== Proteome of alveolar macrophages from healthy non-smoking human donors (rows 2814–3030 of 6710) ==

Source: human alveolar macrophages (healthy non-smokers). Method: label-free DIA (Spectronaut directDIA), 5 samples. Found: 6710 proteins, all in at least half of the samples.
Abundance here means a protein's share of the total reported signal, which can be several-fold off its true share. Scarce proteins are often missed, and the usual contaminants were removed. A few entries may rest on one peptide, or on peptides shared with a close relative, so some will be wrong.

- PANK4	17 ppm
- POGLUT3	17 ppm
- ROGDI	17 ppm
- RPS27	17 ppm
- RANBP3	17 ppm
- BRIX1	17 ppm
- PPP6C	17 ppm
- MRPS6	17 ppm
- RNF13	17 ppm
- TES	17 ppm
- CLYBL	17 ppm
- LACTB2	17 ppm
- PSMD9	17 ppm
- MRPL40	17 ppm
- C7	17 ppm
- ABCF3	17 ppm
- MARK2	17 ppm
- TPMT	17 ppm
- ORMDL2	17 ppm
- ADISSP	17 ppm
- EXOC6	17 ppm
- RBBP7	17 ppm
- TRAPPC10	17 ppm
- MRPL43	17 ppm
- UBLCP1	17 ppm
- SLC4A1	17 ppm
- CRYL1	17 ppm
- CC2D1A	17 ppm
- PAFAH1B3	17 ppm
- VPS52	17 ppm
- UFM1	17 ppm
- LSM2	17 ppm
- TRAPPC2L	17 ppm
- UACA	17 ppm
- KIF2A	17 ppm
- ITSN1	17 ppm
- TGOLN2	17 ppm
- PARP10	17 ppm
- CIAO1	17 ppm
- NBN	17 ppm
- KXD1	17 ppm
- WDR43	17 ppm
- RNMT	17 ppm
- COMMD7	17 ppm
- CSTF3	17 ppm
- TIPRL	17 ppm
- GALC	17 ppm
- DCPS	17 ppm
- HEATR5B	17 ppm
- CSNK1A1	17 ppm
- EIF2B2	17 ppm
- IGHV4-61/IGHV4-39/IGHV4-59/…	17 ppm
- EIF2B5	17 ppm
- TRIM22	17 ppm
- GSDMD	17 ppm
- ADAM17	17 ppm
- FAM91A1	17 ppm
- GCLC	17 ppm
- CUL4A	17 ppm
- TRADD	17 ppm
- SMAP2	17 ppm
- SRSF5	17 ppm
- TXNDC17	17 ppm
- PRPSAP2	17 ppm
- SLC25A22	17 ppm
- MAP7D1	16 ppm
- SRSF4	16 ppm
- MFSD12	16 ppm
- A1BG	16 ppm
- UBE2M	16 ppm
- PCBD2	16 ppm
- ANXA3	16 ppm
- TBL1XR1	16 ppm
- ARHGAP10	16 ppm
- GNPTAB	16 ppm
- AKT1	16 ppm
- KDM1A	16 ppm
- COPS8	16 ppm
- ATP7A	16 ppm
- MRPL38	16 ppm
- CLPTM1L	16 ppm
- TTC19	16 ppm
- HSDL1	16 ppm
- C8A	16 ppm
- WDR5	16 ppm
- ARHGEF28	16 ppm
- EEF1A2	16 ppm
- UBAC2	16 ppm
- UAP1L1	16 ppm
- OGT	16 ppm
- CSTF2T	16 ppm
- HBD	16 ppm
- ZNF185	16 ppm
- GFER	16 ppm
- SCYL2	16 ppm
- ISOC1	16 ppm
- CISD3	16 ppm
- CRYZL1	16 ppm
- MICU2	16 ppm
- CA1	16 ppm
- TYROBP	16 ppm
- DYSF	16 ppm
- CHMP1A	16 ppm
- RPS6KA5	16 ppm
- TMEM214	16 ppm
- SNRPB2	16 ppm
- NDUFB8	16 ppm
- NME6	16 ppm
- EIPR1	16 ppm
- CD53	16 ppm
- COQ6	16 ppm
- IL1RN	16 ppm
- FAH	16 ppm
- FUCA2	16 ppm
- ECHDC3	16 ppm
- MTPAP	16 ppm
- DCUN1D1	16 ppm
- MCAT	16 ppm
- SDR39U1	16 ppm
- PMM2	16 ppm
- RNASEL	16 ppm
- CASP4	16 ppm
- PIP4K2B	16 ppm
- CHCHD4	16 ppm
- CRNN	16 ppm
- DYNLRB1	16 ppm
- DHX36	16 ppm
- TARS2	16 ppm
- RABGAP1	16 ppm
- SUMF1	16 ppm
- PACS1	16 ppm
- NUP58	16 ppm
- DCAKD	16 ppm
- CUL3	16 ppm
- TKFC	16 ppm
- ARFRP1	15 ppm
- PTPRE	15 ppm
- FIP1L1	15 ppm
- TIMM10	15 ppm
- NRBP1	15 ppm
- GALK1	15 ppm
- P2RX7	15 ppm
- AP1S2	15 ppm
- MRPL19	15 ppm
- VPS4A	15 ppm
- IL18	15 ppm
- ALG9	15 ppm
- FIG4	15 ppm
- GATM	15 ppm
- MRPL58	15 ppm
- MRPL1	15 ppm
- B3GAT3	15 ppm
- FDPS	15 ppm
- CBFB	15 ppm
- DCTN6	15 ppm
- FAM136A	15 ppm
- ZFR	15 ppm
- EFL1	15 ppm
- C2CD2L	15 ppm
- GGCT	15 ppm
- IFIT5	15 ppm
- BICD2	15 ppm
- ERGIC3	15 ppm
- RNASE6	15 ppm
- ERBIN	15 ppm
- MRPL28	15 ppm
- COA7	15 ppm
- FASTKD5	15 ppm
- TSGA10	15 ppm
- SELENOH	15 ppm
- CD40	15 ppm
- DNAJC7	15 ppm
- DERL2	15 ppm
- ADK	15 ppm
- DNAJB1	15 ppm
- TNPO3	15 ppm
- LRRC25	15 ppm
- PPIH	15 ppm
- MTMR14	15 ppm
- SMARCE1	15 ppm
- PURB	15 ppm
- TBCE	15 ppm
- TPM1	15 ppm
- TBC1D10C	15 ppm
- WDR12	15 ppm
- TXNDC11	15 ppm
- ARFGAP3	15 ppm
- PFDN5	15 ppm
- GSTA1	15 ppm
- APLP2	15 ppm
- BAZ1B	15 ppm
- PYCR2	15 ppm
- PTGFRN	15 ppm
- PCYOX1L	15 ppm
- PWP2	15 ppm
- RCOR1	15 ppm
- TIMM23	15 ppm
- MECR	15 ppm
- MTM1	15 ppm
- YIF1B	15 ppm
- DBN1	15 ppm
- CUL4B	15 ppm
- TRIQK	15 ppm
- ABCB8	15 ppm
- TMEM256	15 ppm
- PSMB7	15 ppm
- BNIP1	15 ppm
- GNL3	15 ppm
- GNAQ	15 ppm
- IGBP1	15 ppm
- NUTF2	15 ppm
- DENR	15 ppm
- CELF1	15 ppm
- TSNAX	15 ppm
- TIMM13	15 ppm
- UFC1	15 ppm
- GTPBP3	15 ppm